**Sus scrofa PLA2G15 Phospholipase A2 group XV**

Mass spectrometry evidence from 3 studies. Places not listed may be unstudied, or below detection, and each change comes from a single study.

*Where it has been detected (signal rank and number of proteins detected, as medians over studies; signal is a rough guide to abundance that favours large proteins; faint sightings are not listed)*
* oocytes | rank 580 of 1700 (1 study)
* lung | rank 3100 of 6100 (1 study)
* pituitary gland | rank 4400 of 6400 (1 study)